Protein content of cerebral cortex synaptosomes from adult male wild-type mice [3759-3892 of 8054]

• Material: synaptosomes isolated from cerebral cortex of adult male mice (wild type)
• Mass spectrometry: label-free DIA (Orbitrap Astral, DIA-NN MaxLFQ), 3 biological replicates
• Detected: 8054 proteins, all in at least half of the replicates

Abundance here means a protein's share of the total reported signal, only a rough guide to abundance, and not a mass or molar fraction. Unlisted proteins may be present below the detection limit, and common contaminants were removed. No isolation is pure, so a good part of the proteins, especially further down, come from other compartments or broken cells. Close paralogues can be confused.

{"Gene name": "Sqstm1", "Accession": "Q64337", "Name": "Sequestosome-1", "Share (ppm)": 15, "Annotated in": "cytoplasmic vesicle and autophagosome"}
{"Gene name": "Rab36", "Accession": "Q8CAM5", "Name": "Ras-related protein Rab-36", "Share (ppm)": 15, "Annotated in": "Golgi"}
{"Gene name": "Katnal1", "Accession": "Q8K0T4", "Name": "Katanin p60 ATPase-containing subunit A-like 1", "Share (ppm)": 15, "Annotated in": "cytoplasm and cytoskeleton"}
{"Gene name": "Gfer", "Accession": "P56213", "Name": "FAD-linked sulfhydryl oxidase ALR", "Share (ppm)": 14, "Annotated in": "mitochondrion"}
{"Gene name": "Mb21d2", "Accession": "Q8C525", "Name": "Nucleotidyltransferase MB21D2", "Share (ppm)": 14, "Annotated in": ""}
{"Gene name": "Edc4", "Accession": "Q3UJB9", "Name": "Enhancer of mRNA-decapping protein 4", "Share (ppm)": 14, "Annotated in": "cytoplasm and p-body"}
{"Gene name": "Trim46", "Accession": "Q7TNM2", "Name": "Tripartite motif-containing protein 46", "Share (ppm)": 14, "Annotated in": "cell projection and axon"}
{"Gene name": "Txndc9", "Accession": "Q9CQ79", "Name": "Thioredoxin domain-containing protein 9", "Share (ppm)": 14, "Annotated in": "cytoplasm and nucleus"}
{"Gene name": "Aamp", "Accession": "Aamp", "Name": "", "Share (ppm)": 14, "Annotated in": ""}
{"Gene name": "Ncoa7", "Accession": "Q6DFV7", "Name": "Nuclear receptor coactivator 7", "Share (ppm)": 14, "Annotated in": "nucleus"}
{"Gene name": "Mrpl1", "Accession": "Q99N96", "Name": "Large ribosomal subunit protein uL1m", "Share (ppm)": 14, "Annotated in": "mitochondrion"}
{"Gene name": "Mtm1", "Accession": "Q9Z2C5", "Name": "Myotubularin", "Share (ppm)": 14, "Annotated in": "cytoplasm and cell membrane"}
{"Gene name": "Tesc", "Accession": "Q9JKL5", "Name": "Calcineurin B homologous protein 3", "Share (ppm)": 14, "Annotated in": "nucleus and cytoplasm"}
{"Gene name": "Sec62", "Accession": "Q8BU14", "Name": "Translocation protein SEC62", "Share (ppm)": 14, "Annotated in": "endoplasmic reticulum"}
{"Gene name": "Dock7", "Accession": "Q8R1A4", "Name": "Dedicator of cytokinesis protein 7", "Share (ppm)": 14, "Annotated in": "cell projection and axon"}
{"Gene name": "Edc3", "Accession": "Q8K2D3", "Name": "Enhancer of mRNA-decapping protein 3", "Share (ppm)": 14, "Annotated in": "cytoplasm and p-body"}
{"Gene name": "Epb41", "Accession": "P48193", "Name": "Protein 4.1", "Share (ppm)": 14, "Annotated in": "nucleus and cytoplasm"}
{"Gene name": "Srprb", "Accession": "P47758", "Name": "Signal recognition particle receptor subunit beta", "Share (ppm)": 14, "Annotated in": "endoplasmic reticulum"}
{"Gene name": "Ttc39c", "Accession": "Q8VE09", "Name": "Tetratricopeptide repeat protein 39C", "Share (ppm)": 14, "Annotated in": ""}
{"Gene name": "Trappc12", "Accession": "Q8K2L8", "Name": "Trafficking protein particle complex subunit 12", "Share (ppm)": 14, "Annotated in": "endoplasmic reticulum and nucleus"}
{"Gene name": "Tcea1", "Accession": "P10711", "Name": "Transcription elongation factor A protein 1", "Share (ppm)": 14, "Annotated in": "nucleus"}
{"Gene name": "Bcl2l2", "Accession": "P70345", "Name": "Bcl-2-like protein 2", "Share (ppm)": 14, "Annotated in": "mitochondrion"}
{"Gene name": "Pdcl", "Accession": "Q9DBX2", "Name": "Phosducin-like protein", "Share (ppm)": 14, "Annotated in": "cell projection and cilium"}
{"Gene name": "Atp8a2", "Accession": "P98200", "Name": "Phospholipid-transporting ATPase IB", "Share (ppm)": 14, "Annotated in": "membrane and Golgi"}
{"Gene name": "Miga2", "Accession": "Q8BK03", "Name": "Mitoguardin 2", "Share (ppm)": 14, "Annotated in": "mitochondrion"}
{"Gene name": "Rusf1", "Accession": "Q91W34", "Name": "RUS family member 1", "Share (ppm)": 14, "Annotated in": "membrane"}
{"Gene name": "Smad3", "Accession": "Q8BUN5", "Name": "Mothers against decapentaplegic homolog 3", "Share (ppm)": 14, "Annotated in": "cytoplasm and nucleus"}
{"Gene name": "Cyp51a1", "Accession": "Q8K0C4", "Name": "Lanosterol 14-alpha demethylase", "Share (ppm)": 14, "Annotated in": "endoplasmic reticulum and microsome membrane"}
{"Gene name": "Erh", "Accession": "P84089", "Name": "Enhancer of rudimentary homolog", "Share (ppm)": 14, "Annotated in": "nucleus"}
{"Gene name": "Ebag9", "Accession": "Q9D0V7", "Name": "Receptor-binding cancer antigen expressed on SiSo cells", "Share (ppm)": 14, "Annotated in": "Golgi"}
{"Gene name": "Erlec1", "Accession": "Q8VEH8", "Name": "Endoplasmic reticulum lectin 1", "Share (ppm)": 14, "Annotated in": "endoplasmic reticulum"}
{"Gene name": "Stim2", "Accession": "P83093", "Name": "Stromal interaction molecule 2", "Share (ppm)": 14, "Annotated in": "endoplasmic reticulum"}
{"Gene name": "Lrrc8c", "Accession": "Q8R502", "Name": "Volume-regulated anion channel subunit LRRC8C", "Share (ppm)": 14, "Annotated in": "cell membrane and endoplasmic reticulum"}
{"Gene name": "Ube3c", "Accession": "Q80U95", "Name": "Ubiquitin-protein ligase E3C", "Share (ppm)": 14, "Annotated in": ""}
{"Gene name": "Mecp2", "Accession": "Q9Z2D6", "Name": "Methyl-CpG-binding protein 2", "Share (ppm)": 14, "Annotated in": "nucleus"}
{"Gene name": "Dgkh", "Accession": "D3YXJ0", "Name": "Diacylglycerol kinase eta", "Share (ppm)": 14, "Annotated in": "cytoplasm and cell membrane"}
{"Gene name": "Gigyf1", "Accession": "Q99MR1", "Name": "GRB10-interacting GYF protein 1", "Share (ppm)": 14, "Annotated in": ""}
{"Gene name": "Kcnab1", "Accession": "P63143", "Name": "Voltage-gated potassium channel subunit beta-1", "Share (ppm)": 14, "Annotated in": "cytoplasm and membrane"}
{"Gene name": "Coq8a", "Accession": "Q60936", "Name": "Atypical kinase COQ8A, mitochondrial", "Share (ppm)": 14, "Annotated in": "mitochondrion"}
{"Gene name": "Btf3", "Accession": "Q64152", "Name": "Transcription factor BTF3", "Share (ppm)": 14, "Annotated in": "cytoplasm and nucleus"}
{"Gene name": "Lrrn1", "Accession": "Q61809", "Name": "Leucine-rich repeat neuronal protein 1", "Share (ppm)": 14, "Annotated in": "membrane"}
{"Gene name": "Prp4k", "Accession": "Q61136", "Name": "Serine/threonine-protein kinase PRP4 homolog", "Share (ppm)": 14, "Annotated in": "nucleus and chromosome"}
{"Gene name": "Dcaf6", "Accession": "Q9DC22", "Name": "DDB1- and CUL4-associated factor 6", "Share (ppm)": 14, "Annotated in": "nucleus"}
{"Gene name": "Tacc1", "Accession": "Q6Y685", "Name": "Transforming acidic coiled-coil-containing protein 1", "Share (ppm)": 14, "Annotated in": "cytoplasm and nucleus"}
{"Gene name": "Tmem245", "Accession": "B1AZA5", "Name": "Transmembrane protein 245", "Share (ppm)": 14, "Annotated in": "membrane"}
{"Gene name": "Efnb3", "Accession": "O35393", "Name": "Ephrin-B3", "Share (ppm)": 14, "Annotated in": "membrane"}
{"Gene name": "Tusc2", "Accession": "Q9WVF8", "Name": "Tumor suppressor candidate 2", "Share (ppm)": 14, "Annotated in": ""}
{"Gene name": "Tenm2", "Accession": "Q9WTS5", "Name": "Teneurin-2", "Share (ppm)": 14, "Annotated in": "cell membrane and presynaptic cell membrane"}
{"Gene name": "Smdt1", "Accession": "Q9DB10", "Name": "Essential MCU regulator, mitochondrial", "Share (ppm)": 14, "Annotated in": "mitochondrion"}
{"Gene name": "Aprt", "Accession": "P08030", "Name": "Adenine phosphoribosyltransferase", "Share (ppm)": 14, "Annotated in": "cytoplasm"}
{"Gene name": "Slc25a19", "Accession": "Q9DAM5", "Name": "Mitochondrial thiamine pyrophosphate carrier", "Share (ppm)": 14, "Annotated in": "mitochondrion"}
{"Gene name": "Hscb", "Accession": "Q8K3A0", "Name": "Iron-sulfur cluster co-chaperone protein HscB", "Share (ppm)": 14, "Annotated in": "cytoplasm and mitochondrion"}
{"Gene name": "Ireb2", "Accession": "Q811J3", "Name": "Iron-responsive element-binding protein 2", "Share (ppm)": 14, "Annotated in": "cytoplasm"}
{"Gene name": "Aox1", "Accession": "O54754", "Name": "Aldehyde oxidase 1", "Share (ppm)": 14, "Annotated in": "cytoplasm"}
{"Gene name": "Smpdl3a", "Accession": "P70158", "Name": "Cyclic GMP-AMP phosphodiesterase SMPDL3A", "Share (ppm)": 14, "Annotated in": "secreted"}
{"Gene name": "Dis3l2", "Accession": "Q8CI75", "Name": "DIS3-like exonuclease 2", "Share (ppm)": 14, "Annotated in": "cytoplasm and p-body"}
{"Gene name": "Limd2", "Accession": "Q8BGB5", "Name": "LIM domain-containing protein 2", "Share (ppm)": 14, "Annotated in": "cytoplasm and nucleus"}
{"Gene name": "Fam120b", "Accession": "Q6RI63", "Name": "Constitutive coactivator of peroxisome proliferator-activated receptor gamma", "Share (ppm)": 14, "Annotated in": "nucleus"}
{"Gene name": "Tnrc6b", "Accession": "Q8BKI2", "Name": "Trinucleotide repeat-containing gene 6B protein", "Share (ppm)": 14, "Annotated in": "cytoplasm and p-body"}
{"Gene name": "Mrps12", "Accession": "O35680", "Name": "Small ribosomal subunit protein uS12m", "Share (ppm)": 14, "Annotated in": "mitochondrion"}
{"Gene name": "Ccdc91", "Accession": "Q9D8L5", "Name": "Coiled-coil domain-containing protein 91", "Share (ppm)": 14, "Annotated in": "membrane and Golgi"}
{"Gene name": "Abcg2", "Accession": "Q7TMS5", "Name": "Broad substrate specificity ATP-binding cassette transporter ABCG2", "Share (ppm)": 14, "Annotated in": "cell membrane and apical cell membrane"}
{"Gene name": "Zwint", "Accession": "Q9CQU5", "Name": "Outer kinetochore KNL1 complex subunit ZWINT", "Share (ppm)": 14, "Annotated in": "nucleus and chromosome"}
{"Gene name": "Tmem70", "Accession": "Q921N7", "Name": "Transmembrane protein 70, mitochondrial", "Share (ppm)": 14, "Annotated in": "mitochondrion"}
{"Gene name": "Sec63", "Accession": "Q8VHE0", "Name": "Translocation protein SEC63 homolog", "Share (ppm)": 14, "Annotated in": "endoplasmic reticulum"}
{"Gene name": "S100a16", "Accession": "Q9D708", "Name": "Protein S100-A16", "Share (ppm)": 14, "Annotated in": "nucleus and nucleolus"}
{"Gene name": "Pcdh8", "Accession": "Q7TSK3", "Name": "Protocadherin-8", "Share (ppm)": 14, "Annotated in": "cell membrane and cell projection"}
{"Gene name": "Rbm14", "Accession": "Q8C2Q3", "Name": "RNA-binding protein 14", "Share (ppm)": 14, "Annotated in": "nucleus and nucleolus"}
{"Gene name": "Cyp2s1", "Accession": "Q9DBX6", "Name": "Cytochrome P450 2S1", "Share (ppm)": 14, "Annotated in": "endoplasmic reticulum and microsome membrane"}
{"Gene name": "Haghl", "Accession": "Q9DB32", "Name": "Hydroxyacylglutathione hydrolase-like protein", "Share (ppm)": 14, "Annotated in": ""}
{"Gene name": "Serpine2", "Accession": "Q07235", "Name": "Glia-derived nexin", "Share (ppm)": 14, "Annotated in": "secreted and extracellular space"}
{"Gene name": "Cacng7", "Accession": "P62956", "Name": "Voltage-dependent calcium channel gamma-7 subunit", "Share (ppm)": 14, "Annotated in": "cell membrane"}
{"Gene name": "Usp32", "Accession": "F8VPZ3", "Name": "Ubiquitin carboxyl-terminal hydrolase 32", "Share (ppm)": 14, "Annotated in": "Golgi"}
{"Gene name": "Pdf", "Accession": "S4R2K0", "Name": "Peptide deformylase, mitochondrial", "Share (ppm)": 14, "Annotated in": "mitochondrion"}
{"Gene name": "Arhgef40", "Accession": "Q3UPH7", "Name": "Rho guanine nucleotide exchange factor 40", "Share (ppm)": 14, "Annotated in": "cytoplasm"}
{"Gene name": "Prkg2", "Accession": "Q61410", "Name": "cGMP-dependent protein kinase 2", "Share (ppm)": 14, "Annotated in": "apical cell membrane and cell membrane"}
{"Gene name": "Eif2b3", "Accession": "Eif2b3", "Name": "", "Share (ppm)": 14, "Annotated in": ""}
{"Gene name": "Arl2", "Accession": "Q9D0J4", "Name": "ADP-ribosylation factor-like protein 2", "Share (ppm)": 14, "Annotated in": "mitochondrion and cytoplasm"}
{"Gene name": "Celsr2", "Accession": "Q9R0M0", "Name": "Cadherin EGF LAG seven-pass G-type receptor 2", "Share (ppm)": 14, "Annotated in": "cell membrane"}
{"Gene name": "Papss2", "Accession": "O88428", "Name": "Bifunctional 3'-phosphoadenosine 5'-phosphosulfate synthase 2", "Share (ppm)": 14, "Annotated in": ""}
{"Gene name": "Cpne7", "Accession": "Q0VE82", "Name": "Copine-7", "Share (ppm)": 14, "Annotated in": "cytoplasm and nucleus"}
{"Gene name": "Tmpo", "Accession": "Tmpo", "Name": "", "Share (ppm)": 14, "Annotated in": ""}
{"Gene name": "Ikbkb", "Accession": "O88351", "Name": "Inhibitor of nuclear factor kappa-B kinase subunit beta", "Share (ppm)": 14, "Annotated in": "cytoplasm and nucleus"}
{"Gene name": "Serpina3k", "Accession": "P07759", "Name": "Serine protease inhibitor A3K", "Share (ppm)": 14, "Annotated in": "secreted"}
{"Gene name": "Sigmar1", "Accession": "O55242", "Name": "Sigma non-opioid intracellular receptor 1", "Share (ppm)": 14, "Annotated in": "nucleus and cytoplasmic vesicle"}
{"Gene name": "Padi2", "Accession": "Q08642", "Name": "Protein-arginine deiminase type-2", "Share (ppm)": 14, "Annotated in": "cytoplasm"}
{"Gene name": "Pik3c3", "Accession": "Q6PF93", "Name": "Phosphatidylinositol 3-kinase catalytic subunit type 3", "Share (ppm)": 14, "Annotated in": "midbody and late endosome"}
{"Gene name": "Speg", "Accession": "Q62407", "Name": "Striated muscle-specific serine/threonine-protein kinase", "Share (ppm)": 14, "Annotated in": "nucleus"}
{"Gene name": "Slc25a40", "Accession": "Q8BGP6", "Name": "Mitochondrial glutathione transporter SLC25A40", "Share (ppm)": 14, "Annotated in": "mitochondrion"}
{"Gene name": "Mtss2", "Accession": "Q6P9S0", "Name": "Protein MTSS 2", "Share (ppm)": 14, "Annotated in": "cytoplasm and cell projection"}
{"Gene name": "Rwdd1", "Accession": "Q9CQK7", "Name": "RWD domain-containing protein 1", "Share (ppm)": 14, "Annotated in": ""}
{"Gene name": "Abcf1", "Accession": "Q6P542", "Name": "ATP-binding cassette sub-family F member 1", "Share (ppm)": 14, "Annotated in": "cytoplasm and nucleus"}
{"Gene name": "Macroh2a2", "Accession": "Q8CCK0", "Name": "Core histone macro-H2A.2", "Share (ppm)": 14, "Annotated in": "nucleus and chromosome"}
{"Gene name": "Shoc2", "Accession": "O88520", "Name": "Leucine-rich repeat protein SHOC-2", "Share (ppm)": 14, "Annotated in": "cytoplasm and nucleus"}
{"Gene name": "Anp32b", "Accession": "Q9EST5", "Name": "Acidic leucine-rich nuclear phosphoprotein 32 family member B", "Share (ppm)": 14, "Annotated in": "nucleus"}
{"Gene name": "Gba1", "Accession": "P17439", "Name": "Lysosomal acid glucosylceramidase", "Share (ppm)": 14, "Annotated in": "lysosome"}
{"Gene name": "Nova2", "Accession": "A0A1W2P872", "Name": "RNA-binding protein Nova-2", "Share (ppm)": 14, "Annotated in": "nucleus"}
{"Gene name": "Hdac4", "Accession": "Q6NZM9", "Name": "Histone deacetylase 4", "Share (ppm)": 14, "Annotated in": "nucleus and cytoplasm"}
{"Gene name": "Pacs2", "Accession": "Q3V3Q7", "Name": "Phosphofurin acidic cluster sorting protein 2", "Share (ppm)": 14, "Annotated in": "endoplasmic reticulum and mitochondrion"}
{"Gene name": "Dynlt3", "Accession": "P56387", "Name": "Dynein light chain Tctex-type 3", "Share (ppm)": 14, "Annotated in": "nucleus and cytoplasm"}
{"Gene name": "Hid1", "Accession": "Q8R1F6", "Name": "Protein HID1", "Share (ppm)": 14, "Annotated in": "cytoplasm and Golgi"}
{"Gene name": "Ecpas", "Accession": "Q6PDI5", "Name": "Proteasome adapter and scaffold protein ECM29", "Share (ppm)": 14, "Annotated in": "endoplasmic reticulum and endosome"}
{"Gene name": "Pgm2", "Accession": "Q7TSV4", "Name": "Phosphopentomutase", "Share (ppm)": 14, "Annotated in": "cytoplasm and cytosol"}
{"Gene name": "Spata13", "Accession": "Q5DU57", "Name": "Spermatogenesis-associated protein 13", "Share (ppm)": 14, "Annotated in": "cytoplasm and cell projection"}
{"Gene name": "Mrps35", "Accession": "Q8BJZ4", "Name": "Small ribosomal subunit protein mS35", "Share (ppm)": 14, "Annotated in": "mitochondrion"}
{"Gene name": "Sltm", "Accession": "Q8CH25", "Name": "SAFB-like transcription modulator", "Share (ppm)": 14, "Annotated in": "nucleus"}
{"Gene name": "Celf1", "Accession": "P28659", "Name": "CUGBP Elav-like family member 1", "Share (ppm)": 14, "Annotated in": "nucleus and cytoplasm"}
{"Gene name": "Pitpnm3", "Accession": "Q3UHE1", "Name": "Membrane-associated phosphatidylinositol transfer protein 3", "Share (ppm)": 14, "Annotated in": "endomembrane system"}
{"Gene name": "Adar", "Accession": "Q99MU3", "Name": "Double-stranded RNA-specific adenosine deaminase", "Share (ppm)": 14, "Annotated in": "cytoplasm and nucleus"}
{"Gene name": "Cldn10", "Accession": "Q9Z0S6", "Name": "Claudin-10", "Share (ppm)": 14, "Annotated in": "cell junction and tight junction"}
{"Gene name": "Snrk", "Accession": "Q8VDU5", "Name": "SNF-related serine/threonine-protein kinase", "Share (ppm)": 14, "Annotated in": "nucleus"}
{"Gene name": "Fcsk", "Accession": "Q7TMC8", "Name": "L-fucose kinase", "Share (ppm)": 14, "Annotated in": ""}
{"Gene name": "Qrsl1", "Accession": "Q9CZN8", "Name": "Glutamyl-tRNA(Gln) amidotransferase subunit A, mitochondrial", "Share (ppm)": 14, "Annotated in": "mitochondrion"}
{"Gene name": "Pmm2", "Accession": "Q9Z2M7", "Name": "Phosphomannomutase 2", "Share (ppm)": 14, "Annotated in": "cytoplasm"}
{"Gene name": "Cryzl2", "Accession": "Q3UNZ8", "Name": "Quinone oxidoreductase-like protein 2", "Share (ppm)": 14, "Annotated in": ""}
{"Gene name": "Usp35", "Accession": "Usp35", "Name": "", "Share (ppm)": 14, "Annotated in": ""}
{"Gene name": "Eif2b4", "Accession": "Q61749", "Name": "Translation initiation factor eIF2B subunit delta", "Share (ppm)": 13, "Annotated in": "cytoplasm and cytosol"}
{"Gene name": "Lrrc10b", "Accession": "Lrrc10b", "Name": "", "Share (ppm)": 13, "Annotated in": ""}
{"Gene name": "Xpnpep3", "Accession": "B7ZMP1", "Name": "Xaa-Pro aminopeptidase 3", "Share (ppm)": 13, "Annotated in": "mitochondrion and cytoplasm"}
{"Gene name": "Ddhd1", "Accession": "Q80YA3", "Name": "Phospholipase DDHD1", "Share (ppm)": 13, "Annotated in": "cytoplasm"}
{"Gene name": "Mon1b", "Accession": "Q8BMQ8", "Name": "Vacuolar fusion protein MON1 homolog B", "Share (ppm)": 13, "Annotated in": ""}
{"Gene name": "Rilpl1", "Accession": "Q9JJC6", "Name": "RILP-like protein 1", "Share (ppm)": 13, "Annotated in": "cytoplasm and cytosol"}
{"Gene name": "Ankrd13d", "Accession": "Q6PD24", "Name": "Ankyrin repeat domain-containing protein 13D", "Share (ppm)": 13, "Annotated in": "cell membrane and late endosome"}
{"Gene name": "Htatip2", "Accession": "Q9Z2G9", "Name": "Protein HTATIP2", "Share (ppm)": 13, "Annotated in": "cytoplasm"}
{"Gene name": "Apbb1ip", "Accession": "Q8R5A3", "Name": "Amyloid beta A4 precursor protein-binding family B member 1-interacting protein", "Share (ppm)": 13, "Annotated in": "cell membrane and cell projection"}
{"Gene name": "Wnk1", "Accession": "P83741", "Name": "Serine/threonine-protein kinase WNK1", "Share (ppm)": 13, "Annotated in": "cytoplasm and nucleus"}
{"Gene name": "Slitrk1", "Accession": "Q810C1", "Name": "SLIT and NTRK-like protein 1", "Share (ppm)": 13, "Annotated in": "membrane and secreted"}
{"Gene name": "Ppp1r12c", "Accession": "Q3UMT1", "Name": "Protein phosphatase 1 regulatory subunit 12C", "Share (ppm)": 13, "Annotated in": "cytoplasm and cytoskeleton"}
{"Gene name": "Osbp2", "Accession": "Q5QNQ6", "Name": "Oxysterol-binding protein 2", "Share (ppm)": 13, "Annotated in": "membrane and cytoplasmic vesicle"}
{"Gene name": "Chdh", "Accession": "Q8BJ64", "Name": "Choline dehydrogenase, mitochondrial", "Share (ppm)": 13, "Annotated in": "mitochondrion"}
{"Gene name": "Pfkfb2", "Accession": "P70265", "Name": "6-phosphofructo-2-kinase/fructose-2,6-bisphosphatase 2", "Share (ppm)": 13, "Annotated in": ""}
{"Gene name": "Cx3cl1", "Accession": "O35188", "Name": "Fractalkine", "Share (ppm)": 13, "Annotated in": "cell membrane and secreted"}
{"Gene name": "Ccdc134", "Accession": "Q8C7V8", "Name": "Coiled-coil domain-containing protein 134", "Share (ppm)": 13, "Annotated in": "endoplasmic reticulum and secreted"}
{"Gene name": "Wipf2", "Accession": "Q6PEV3", "Name": "WAS/WASL-interacting protein family member 2", "Share (ppm)": 13, "Annotated in": "cytoplasm and cytoskeleton"}